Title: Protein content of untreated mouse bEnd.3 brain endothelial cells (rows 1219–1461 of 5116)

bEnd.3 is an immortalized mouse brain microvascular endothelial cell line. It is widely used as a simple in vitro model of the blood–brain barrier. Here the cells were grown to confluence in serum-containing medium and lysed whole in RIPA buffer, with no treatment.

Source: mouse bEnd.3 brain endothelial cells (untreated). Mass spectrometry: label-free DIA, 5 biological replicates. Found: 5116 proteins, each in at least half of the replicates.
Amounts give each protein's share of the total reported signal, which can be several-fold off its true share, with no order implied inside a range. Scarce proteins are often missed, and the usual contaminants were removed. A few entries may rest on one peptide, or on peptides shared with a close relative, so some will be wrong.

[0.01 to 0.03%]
Mitochondrial potassium channel ATP-binding subunit (Abcb8); ATP-binding cassette sub-family E member 1 (Abce1); ATP-binding cassette sub-family F member 1 (Abcf1); Long-chain specific acyl-CoA dehydrogenase, mitochondrial (Acadl); A disintegrin and metalloproteinase with thrombospondin motifs 1 (Adamts1); ADP-dependent glucokinase (Adpgk); ADP-ribosylhydrolase ARH1 (Adprh); Adenylosuccinate lyase (Adsl); 1-acyl-sn-glycerol-3-phosphate acyltransferase gamma (Agpat3); AH receptor-interacting protein (Aip).
Adenylate kinase 2, mitochondrial (Ak2); THO complex subunit 4 (Alyref); AP-1 complex subunit beta-1 (Ap1b1); AP-2 complex subunit sigma (Ap2s1); Acylamino-acid-releasing enzyme (Apeh); MICOS complex subunit Mic26 (Apoo); Arf-GAP with Rho-GAP domain, ANK repeat and PH domain-containing protein 3 (Arap3); Rho guanine nucleotide exchange factor 7 (Arhgef7); ADP-ribosylation factor-like protein 6-interacting protein 1 (Arl6ip1); cAMP-regulated phosphoprotein 19 (Arpp19).
Beta-arrestin-1 (Arrb1); Acid ceramidase (Asah1); Argininosuccinate lyase (Asl); Ataxin-10 (Atxn10); Branched-chain-amino-acid aminotransferase, mitochondrial (Bcat2); Basigin (Bsg); eIF5-mimic protein 1 (Bzw2); Calpain-1 catalytic subunit (Capn1); Caspase-7 (Casp7); Caspase-8 (Casp8).
Carbonyl reductase [NADPH] 3 (Cbr3); Chromobox protein homolog 3 (Cbx3); PAT complex subunit CCDC47 (Ccdc47); Copper chaperone for superoxide dismutase (Ccs); CD109 antigen (Cd109); Leukocyte surface antigen CD47 (Cd47); Cyclin-dependent kinase 2 (Cdk2); Cyclin-dependent kinase 6 (Cdk6); Choline/ethanolaminephosphotransferase 1 (Cept1); CCR4-NOT transcription complex subunit 1 (Cnot1).
Catechol O-methyltransferase (Comt); Catechol O-methyltransferase domain-containing protein 1 (Comtd1); COP9 signalosome complex subunit 2 (Cops2); COP9 signalosome complex subunit 3 (Cops3); COP9 signalosome complex subunit 8 (Cops8); Coronin-7 (Coro7); Carnitine O-palmitoyltransferase 1, liver isoform (Cpt1a); Carnitine O-palmitoyltransferase 2, mitochondrial (Cpt2); Adapter molecule crk (Crk); Crk-like protein (Crkl).
Cysteine sulfinic acid decarboxylase (Csad); Casein kinase II subunit alpha (Csnk2a1); Casein kinase II subunit beta (Csnk2b); Cystatin-B (Cstb); Beta-catenin-like protein 1 (Ctnnbl1); Pro-cathepsin H (Ctsh); Stromal cell-derived factor 1 (Cxcl12); m7GpppX diphosphatase (Dcps); Dynactin subunit 3 (Dctn3); Dynactin subunit 4 (Dctn4).
L-xylulose reductase (Dcxr); ATP-dependent RNA helicase DDX19A (Ddx19a); Spliceosome RNA helicase Ddx39b (Ddx39b); ATP-dependent RNA helicase DDX42 (Ddx42); Sphingolipid delta(4)-desaturase DES1 (Degs1); D-glutamate cyclase, mitochondrial (Dglucy); Dystrophin (Dmd); DnaJ homolog subfamily A member 1 (Dnaja1); DnaJ homolog subfamily C member 10 (Dnajc10); Developmentally-regulated GTP-binding protein 1 (Drg1).
3-beta-hydroxysteroid-Delta(8),Delta(7)-isomerase (Ebp); Early endosome antigen 1 (Eea1); Eukaryotic translation initiation factor 2A (Eif2a); Emerin (Emd); Echinoderm microtubule-associated protein-like 2 (Eml2); Echinoderm microtubule-associated protein-like 3 (Eml3); Epidermal growth factor receptor substrate 15-like 1 (Eps15l1); ELKS/Rab6-interacting/CAST family member 1 (Erc1); Exocyst complex component 4 (Exoc4); FAS-associated factor 2 (Faf2).
Protein FAM162A (Fam162a); Protein FAM98B (Fam98b); rRNA 2'-O-methyltransferase fibrillarin (Fbl); Filamin-binding LIM protein 1 (Fblim1); Peptidyl-prolyl cis-trans isomerase FKBP8 (Fkbp8); Peptidyl-prolyl cis-trans isomerase FKBP9 (Fkbp9); Protein flightless-1 homolog (Flii); Fibronectin (Fn1); Galactose mutarotase (Galm); Glutamine amidotransferase-like class 1 domain-containing protein 3, mitochondrial (Gatd3).
Gem-associated protein 5 (Gemin5); Golgi to ER traffic protein 4 homolog (Get4); Elongation factor G, mitochondrial (Gfm1); ARF GTPase-activating protein GIT1 (Git1); ARF GTPase-activating protein GIT2 (Git2); Golgin subfamily A member 3 (Golga3); Phospholipid hydroperoxide glutathione peroxidase GPX4 (Gpx4); Growth factor receptor-bound protein 2 (Grb2); Glyoxylate reductase/hydroxypyruvate reductase (Grhpr); General transcription factor II-I (Gtf2i).
Histone H3.3C (H3-5/H3c1/H3c2/…); Histone deacetylase 2 (Hdac2); Hepatoma-derived growth factor-related protein 2 (Hdgfl2); Beta-hexosaminidase subunit alpha (Hexa); Non-histone chromosomal protein HMG-17 (Hmgn2); Heme oxygenase 1 (Hmox1); Heme oxygenase 2 (Hmox2); Heterogeneous nuclear ribonucleoprotein D-like (Hnrnpdl); Peroxisomal multifunctional enzyme type 2 (Hsd17b4); Huntingtin (Htt).
E3 ubiquitin-protein ligase HUWE1 (Huwe1); Isocitrate dehydrogenase [NADP] cytoplasmic (Idh1); Interferon-induced 35 kDa protein homolog (Ifi35); Interferon-induced transmembrane protein 3 (Ifitm3); Inositol polyphosphate 1-phosphatase (Inpp1); Importin-11 (Ipo11); Kinesin light chain 1 (Klc1); Histone-lysine N-methyltransferase 2D (Kmt2d); GTPase KRas (Kras); La-related protein 1 (Larp1).
Mitochondrial proton/calcium exchanger protein (Letm1); DNA ligase 1 (Lig1); Lamin-B1 (Lmnb1); Lysophosphatidylcholine acyltransferase 1 (Lpcat1); Lysophospholipid acyltransferase 5 (Lpcat3); Alpha-2-macroglobulin receptor-associated protein (Lrpap1); Protein LSM12 (Lsm12); U6 snRNA-associated Sm-like protein LSm3 (Lsm3); U6 snRNA-associated Sm-like protein LSm4 (Lsm4); U6 snRNA-associated Sm-like protein LSm8 (Lsm8).
Protein mago nashi homolog (Magoh); Microtubule-associated protein 1 light chain 3 beta (Map1lc3b); Mitogen-activated protein kinase kinase kinase 20 (Map3k20); Microtubule-associated protein RP/EB family member 3 (Mapre3); Methionine--tRNA ligase, cytoplasmic (Mars1); S-adenosylmethionine synthase isoform type-2 (Mat2a); Methionine adenosyltransferase 2 subunit beta (Mat2b); Calcium uniporter protein, mitochondrial (Mcu); Magnesium-dependent phosphatase 1 (Mdp1); Major facilitator superfamily domain-containing protein 10 (Mfsd10).
Mannosyl-oligosaccharide glucosidase (Mogs); Methionine-R-sulfoxide reductase B3, mitochondrial (Msrb3); Unconventional myosin-Ib (Myo1b); N-alpha-acetyltransferase 25, NatB auxiliary subunit (Naa25); Nuclear autoantigenic sperm protein (Nasp); NADH dehydrogenase [ubiquinone] 1 beta subcomplex subunit 10 (Ndufb10); NADH dehydrogenase [ubiquinone] 1 beta subcomplex subunit 11, mitochondrial (Ndufb11); NADH dehydrogenase [ubiquinone] 1 beta subcomplex subunit 6 (Ndufb6); Na(+)/H(+) exchange regulatory cofactor NHE-RF2 (Nherf2); Glycylpeptide N-tetradecanoyltransferase 2 (Nmt2).
Nucleolar and coiled-body phosphoprotein 1 (Nolc1); Nuclear protein localization protein 4 homolog (Nploc4); Neuropilin-1 (Nrp1); Cytosolic Fe-S cluster assembly factor NUBP2 (Nubp2); Nucleoporin Nup37 (Nup37); Protein kinase C and casein kinase substrate in neurons protein 2 (Pacsin2); Polyadenylate-binding protein-interacting protein 1 (Paip1); Protein mono-ADP-ribosyltransferase PARP3 (Parp3); PEST proteolytic signal-containing nuclear protein (Pcnp); Prenylcysteine oxidase 1 (Pcyox1).
PDZ and LIM domain protein 4 (Pdlim4); Sister chromatid cohesion protein PDS5 homolog A (Pds5a); Xaa-Pro dipeptidase (Pepd); Prefoldin subunit 2 (Pfdn2); Prefoldin subunit 6 (Pfdn6); ATP-dependent 6-phosphofructokinase, muscle type (Pfkm); Serine/threonine-protein phosphatase PGAM5, mitochondrial (Pgam5); Glucose 1,6-bisphosphate synthase (Pgm2l1); Serine/threonine-protein kinase N1 (Pkn1); 1-phosphatidylinositol 4,5-bisphosphate phosphodiesterase gamma-2 (Plcg2).
Phospholipid phosphatase 3 (Plpp3); Phospholipid scramblase 3 (Plscr3); Phosphomannomutase 2 (Pmm2); Polyribonucleotide nucleotidyltransferase 1, mitochondrial (Pnpt1); Podocalyxin (Podxl); Serum paraoxonase/lactonase 3 (Pon3); Liprin-beta-1 (Ppfibp1); Protein phosphatase methylesterase 1 (Ppme1); Phostensin (Ppp1r18); Protein phosphatase inhibitor 2 (Ppp1r2).
Calcineurin subunit B type 1 (Ppp3r1); Serine/threonine-protein phosphatase 5 (Ppp5c); cAMP-dependent protein kinase catalytic subunit beta (Prkacb); Phosphoribosyl pyrophosphate synthase-associated protein 1 (Prpsap1); 26S proteasome non-ATPase regulatory subunit 9 (Psmd9); Tyrosine-protein phosphatase non-receptor type 12 (Ptpn12); Pituitary tumor-transforming gene 1 protein-interacting protein (Pttg1ip); Pseudouridylate synthase 1 homolog (Pus1); KH domain-containing RNA-binding protein QKI (Qki); Ras-related protein Rab-5B (Rab5b).
Ras-related protein Ral-A (Rala); Rap1 GTPase-GDP dissociation stimulator 1 (Rap1gds1); Protein RCC2 (Rcc2); Ral guanine nucleotide dissociation stimulator-like 2 (Rgl2); Receptor-interacting serine/threonine-protein kinase 1 (Ripk1); Small ribosomal subunit protein eS27 (Rps27); Ribosome-binding protein 1 (Rrbp1); Scaffold attachment factor B2 (Safb2); Succinate dehydrogenase [ubiquinone] iron-sulfur subunit, mitochondrial (Sdhb); Translocation protein SEC63 homolog (Sec63).
Septin-10 (Septin10); Splicing factor 3B subunit 1 (Sf3b1); Splicing factor 3B subunit 3 (Sf3b3); Endophilin-B2 (Sh3glb2); SH3 domain-containing kinase-binding protein 1 (Sh3kbp1); SH2 domain-containing adapter protein E (She); Long-chain fatty acid transport protein 4 (Slc27a4); Synaptosomal-associated protein 23 (Snap23); SNARE-associated protein Snapin (Snapin); Signal peptidase complex subunit 2 (Spcs2).
Signal recognition particle subunit SRP54 (Srp54); Serine/arginine-rich splicing factor 5 (Srsf5); E3 ubiquitin-protein ligase CHIP (Stub1); Syntaxin-7 (Stx7); Syntaxin-binding protein 1 (Stxbp1); Tapasin (Tapbp); Transferrin receptor protein 1 (Tfrc); THO complex subunit 2 (Thoc2); Mitochondrial import inner membrane translocase subunit TIM44 (Timm44); Mitochondrial import inner membrane translocase subunit Tim8 B (Timm8b).
Transmembrane 9 superfamily member 1 (Tm9sf1); Transmembrane 9 superfamily member 4 (Tm9sf4); Transmembrane emp24 domain-containing protein 4 (Tmed4); Toll-interacting protein (Tollip); Mitochondrial import receptor subunit TOM6 homolog (Tomm6); Mitochondrial import receptor subunit TOM70 (Tomm70); Torsin-1A-interacting protein 1 (Tor1aip1); Transformer-2 protein homolog beta (Tra2b); E3 ubiquitin/ISG15 ligase TRIM25 (Trim25); TSC22 domain family protein 1 (Tsc22d1).
Translin (Tsn); Ubiquitin-conjugating enzyme E2 G1 (Ube2g1); Ubiquilin-1 (Ubqln1); Uridine 5'-monophosphate synthase (Umps); Ubiquitin carboxyl-terminal hydrolase 39 (Usp39); Ubiquitin carboxyl-terminal hydrolase 7 (Usp7); Vesicle-associated membrane protein-associated protein A (Vapa); Intermembrane lipid transfer protein VPS13C (Vps13c); Vacuolar protein-sorting-associated protein 25 (Vps25); Vacuolar protein sorting-associated protein 4B (Vps4b).
Serine/threonine-protein kinase WNK1 (Wnk1); XIAP-associated factor 1 (Xaf1); Tyrosine--tRNA ligase, cytoplasmic (Yars1).